Mus musculus FERM, ARHGEF and pleckstrin domain-containing protein 2 (Farp2)

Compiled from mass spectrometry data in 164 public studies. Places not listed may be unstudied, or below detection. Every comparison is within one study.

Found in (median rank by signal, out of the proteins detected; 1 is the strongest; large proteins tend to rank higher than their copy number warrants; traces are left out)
lung tumor	rank 710 of 5500 (1 study)
mini-oocytes	rank 1300 of 6000 (1 study)
colon epithelium (Mus musculus with Citrobacter rodentium)	rank 1400 of 6300 (1 study)
KP-1 cells	rank 1200 of 3600 (1 study)
hepatocytes	rank 1700 of 7100 (2 studies, 1200 to 2200)
colon epithelial cells	rank 1700 of 6800 (3 studies, 1200 to 2400)
submandibular gland	rank 1500 of 3900 (1 study)
fibroblasts	rank 2300 of 7900 (1 study)
glomeruli	rank 2700 of 9700 (1 study)
pancreas	rank 2300 of 7000 (3 studies, 1800 to 2300)
proximal colon	rank 2100 of 5900 (1 study)
sublingual gland	rank 1700 of 3900 (1 study)
MutuDC cells	rank 2300 of 6400 (1 study)
distal colon	rank 2300 of 6000 (1 study)
jejunum	rank 2600 of 7600 (2 studies, 2100 to 3100)
colon (Mus musculus with Citrobacter rodentium)	rank 2200 of 4700 (1 study)
small intestine epithelium	rank 2300 of 4900 (1 study)
brown adipose tissue	rank 2500 of 5400 (2 studies, 2400 to 2500)
ileum	rank 2600 of 6100 (1 study)
liver	rank 2600 of 5400 (56 studies, middle half 2000 to 3200)
KPK cells	rank 2100 of 3700 (1 study)
kidney tubules	rank 2700 of 6100 (2 studies, 1800 to 3600)
intestinal epithelial cells	rank 3100 of 7300 (1 study)
glomerulus	rank 2900 of 6100 (3 studies, 1600 to 3800)
small intestine	rank 3100 of 6900 (1 study)
gastric epithelial cells	rank 2500 of 4400 (1 study)
Paneth cells (Mus musculus with Salmonella enterica)	rank 2600 of 4600 (1 study)
tenocytes	rank 3100 of 6200 (1 study)
NIH-3T3 cells	rank 3000 of 5700 (3 studies, 2700 to 3500)
cortical GFP-negative cells	rank 2700 of 4700 (1 study)
retina	rank 3500 of 7500 (2 studies, 2700 to 4200)
Paneth cells	rank 2700 of 4600 (1 study)
embryonic fibroblasts	rank 3400 of 6800 (11 studies, middle half 2900 to 3800)
cecum	rank 2600 of 4200 (1 study)
brain endothelial cells	rank 3500 of 7200 (1 study)
kidney	rank 3300 of 6000 (15 studies, middle half 2400 to 4000)
paw skin	rank 3500 of 6900 (2 studies, 2600 to 4400)
podocytes	rank 3700 of 7400 (1 study)
spinal cord neural stem cells	rank 3200 of 5400 (1 study)
sciatic nerve	rank 3700 of 7000 (3 studies, 3600 to 4100)
bone marrow-derived macrophages	rank 3600 of 6100 (1 study)
LM3 cells	rank 3500 of 5800 (1 study)
MH22a cells	rank 3700 of 6300 (1 study)
skin fibroblasts	rank 3400 of 5400 (1 study)
brain	rank 4600 of 9400 (3 studies, 2700 to 6000)
neural retina	rank 3800 of 6200 (2 studies, 3600 to 4000)
large intestine	rank 4100 of 7300 (1 study)
MEF cells	rank 3500 of 5100 (1 study)
ML-1 cells	rank 4100 of 7000 (1 study)
lung	rank 4400 of 7900 (4 studies, 2600 to 6400)
colon	rank 4700 of 8800 (3 studies, 2700 to 4900)
kidney glomerulus	rank 4900 of 8800 (1 study)
intestine	rank 4100 of 6200 (2 studies, 2900 to 5300)
dorsal root ganglion	rank 4700 of 7900 (3 studies, 2900 to 5300)
E0771 cells	rank 4100 of 6000 (1 study)
astrocytes	rank 4200 of 6100 (1 study)
striatum	rank 5000 of 8800 (1 study)
hepatoma cells	rank 5200 of 8600 (1 study)
stomach	rank 4900 of 7400 (2 studies, 4800 to 5000)
C2C12 cells	rank 4900 of 7200 (1 study)
pancreatic islets	rank 5400 of 8500 (2 studies, 4900 to 5900)
cerebral cortex	rank 5800 of 8600 (1 study)
MIN6 cells	rank 5800 of 8300 (1 study)

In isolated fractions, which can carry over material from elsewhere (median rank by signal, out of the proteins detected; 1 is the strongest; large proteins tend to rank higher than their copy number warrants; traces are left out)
MC3T3-E1 cells, matrix vesicles	rank 230 of 1600 (1 study)
E0771 LM2 cells, plasma membrane	rank 580 of 3300 (1 study)

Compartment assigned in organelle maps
plasma membrane	liver, E14TG2a cells

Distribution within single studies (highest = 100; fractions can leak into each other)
liver 100, kidney 72, brain 33
liver 100, kidney 72, brain 41
paw skin 100, sciatic nerve 57, dorsal root ganglion 42
fractions of 4T1 cells: motile vesicles 100, small extracellular vesicles 54, blebbisomes 31, large extracellular vesicles 17, down to 2800 g pellet 12

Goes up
Elp3 knockout vs control, both DMSO — mouse EPP2 pancreatic cancer cells with doxycycline-induced Cas9 — 1.5x (n=5)
differentiated enterocyte-like state (Wnt inhibition with IWP-2) vs crypt-like state (Wnt stimulation with CHIR99021) — mini-gut organoids grown from mouse Lgr5+ intestinal stem cells in Matrigel — 1.6x (n=3)
differentiated (Wnt inhibition, IWP-2) vs crypt-like (Wnt stimulation, CHIR99021) — mini-gut organoids grown in Matrigel from mouse Lgr5+ intestinal stem cells — 1.7x (n=3)
30% caloric restriction vs ad libitum feeding, both with vehicle — kidney of adult male C57Bl6 mice — quantified only in restriction + vehicle (n=5)
Slc6a6 (TauT) knockout vs wild type — Lin-negative leukemia stem cells sorted from spleens of leukemic mice — 2.3x (n=5)
long-acting glucagon analogue vs vehicle, chow diet — liver of mice — 1.5x (n=4)
4F mini-oocytes (day 21) vs in vivo fully grown oocytes — oocyte-like cells (mini-oocytes) induced in culture from mouse embryonic stem cells vs fully grown oocytes collected from ovaries of mice — 6.7x (n=3)
8F mini-oocytes (day 21) vs in vivo fully grown oocytes — oocyte-like cells (mini-oocytes) induced in culture from mouse embryonic stem cells vs fully grown oocytes collected from ovaries of mice — 4.3x (n=3)
zygotene vs leptotene spermatocytes — sorted male germ cells from mouse testis — 1.8x (n=3)
4 weeks vs 1 week of age — spleen of C57BL/6J mice — 1.8x (n=10)
cold (5 °C) vs thermoneutral (30 °C), 3 weeks — subcutaneous white adipose tissue of male C57BL/6J mice — 1.7x (n=5)

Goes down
rapamycin vs no rapamycin, both with anti-IgM + anti-CD40 + IL-4 — primary B cells from mouse lymph nodes, activated in culture — 9.2x (n=3)
DSS colitis day 10 vs healthy — decellularized extracellular matrix of colon from mice — 1.8x (n=5)
wild-type C. rodentium-attached cells (6 dpi) vs uninfected — EpCAM+ colonic epithelial cells sorted from distal colon of C57BL/6 mice — 1.7x (n=3)
CRM12 C. rodentium-attached cells (6 dpi) vs uninfected — EpCAM+ colonic epithelial cells sorted from distal colon of C57BL/6 mice — 1.6x (n=3)
day 3 vs day 0 of reprogramming, wild-type — mouse embryonic fibroblasts and early iPSC colonies during reprogramming with Yamanaka factors — 1.6x (n=3)
wild-type Citrobacter rodentium infection vs uninfected — intestinal epithelial cells isolated from the colon of mice — 1.5x (n=2)
DEN-induced tumor vs saline-treated liver — mitochondria isolated from liver of adult C3H/HeJ mice — 5x (n=8)
DEN-induced tumor vs nontumor tissue of DEN-treated mice — mitochondria isolated from liver of adult C3H/HeJ mice — 3.1x (n=9)
CCl4 vs olive oil control — liver of male C57BL/6 mice — 1.5x (n=3)
day 21 vs day 7 of osteogenic differentiation — matrix vesicles isolated from extracellular matrix of MC3T3-E1 mouse osteoblast cultures — 1.9x (n=3)
CpG vs mock — MutuDC dendritic cell line from mouse — 3.8x (n=3)
cerulein-induced acute pancreatitis vs sham — pancreas of mice — 1.6x (n=6)
Pkp2 conditional knockout vs control — right ventricle of mice — 1.4x (n=5)

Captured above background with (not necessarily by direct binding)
astrocyte TurboID pull-down vs tdTomato control pull-down, both PBS-injected — streptavidin pull-downs of biotinylated proteins from cortex of adult mice with astrocyte-specific AAV expression — 3.8x (n=3)
astrocyte TurboID pull-down vs tdTomato control pull-down, both LPS-injected — streptavidin pull-downs of biotinylated proteins from cortex of adult mice with astrocyte-specific AAV expression — quantified only in TurboID LPS (n=3)
C15-TurboID proximity labeling vs 802-TurboID control — streptavidin pull-downs from mouse cells expressing ectromelia virus C15 protein constructs — 2x (n=5)
cilia-targeted BioID2 vs BioID2 alone, both wild type — streptavidin pull-downs from biotin-labelled mouse IMCD3 cells — quantified only in cilia-BioID2 WT (n=6, technical repeats)

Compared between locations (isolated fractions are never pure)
MoVes vs small EVs — extracellular vesicles from mouse 4T1 breast cancer cells — 2.1x higher (n=3)
MoVes vs large EVs — extracellular vesicles from mouse 4T1 breast cancer cells — 4.6x higher (n=3)
kidney vs brain — Mus musculus — 2.2x higher (n=2)
kidney vs brain — Mus musculus — 1.7x higher (n=2)
kidney vs liver, ZT7 — Mus musculus nuclear extract — 1.7x lower (n=3)
lobule layer 8 vs lobule layer 1 — hepatocytes sorted by CD73 and E-cadherin from mouse liver — 2.7x lower (n=5)
liver vs brain — Mus musculus — 3x higher (n=2)
liver vs brain — Mus musculus — 2.4x higher (n=2)
lung vs liver, ZT7 — Mus musculus nuclear extract — 4.4x lower (n=3)

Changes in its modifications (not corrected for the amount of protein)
S1034 phosphorylation (Q91VS8): long-acting glucagon analogue vs vehicle, chow diet — liver of mice — 1.8x higher (n=4)
S1058 phosphorylation (Q91VS8): insulin (100 nM, 10 min) vs no insulin, in control cells — mouse 3T3-L1 adipocytes differentiated in culture — 1.7x higher (n=6)
S1058 phosphorylation (Q91VS8): insulin (100 nM, 10 min) vs no insulin, in MPQ-treated cells — mouse 3T3-L1 adipocytes differentiated in culture — 1.9x higher (n=4)
S1058 phosphorylation (Q91VS8): chronic insulin vs untreated, both insulin-stimulated — mouse 3T3-L1 adipocytes differentiated in culture — 2.7x lower (n=4)
S1058 phosphorylation (Q91VS8): dexamethasone vs untreated, both insulin-stimulated — mouse 3T3-L1 adipocytes differentiated in culture — 1.8x lower (n=4); this study has 2 more such comparisons
S1058 phosphorylation (Q91VS8): HBSS starvation (1 h) vs fed DMEM, in ULK1-re-expressing cells — ULK1/ULK2 double knockout mouse embryonic fibroblasts — 1.7x lower (n=5)
S1058 phosphorylation (Q91VS8): 450 mOsm/l medium vs 350 mOsm/l control, both at 37 °C — quiescent primary lung fibroblasts from mice, grown to confluence in culture — 1.6x lower (n=2)
S375 phosphorylation (Q91VS8): long-acting glucagon analogue vs vehicle, chow diet — liver of mice — 3.1x higher (n=4)
S375 phosphorylation (Q91VS8): day 3 vs day 1 after plating, Erk1 R84H — mouse NIH3T3 cell clones stably expressing human Erk1 — 6.6x lower (n=3)
S375 phosphorylation (Q91VS8): BVD-523 vs no inhibitor, Erk1 R84S, day 3 — mouse NIH3T3 cell clones stably expressing human Erk1 — 5.3x lower (n=3)
S863 phosphorylation (Q91VS8): HBSS starvation (1 h) vs fed DMEM, in ULK1-re-expressing cells — ULK1/ULK2 double knockout mouse embryonic fibroblasts — 1.7x lower (n=5)
S863 phosphorylation (Q91VS8): pilocarpine-induced status epilepticus vs mock treatment, both 24 h after, diazepam given to both — hippocampus of adult male C57BL/6N mice — 2x higher (n=4)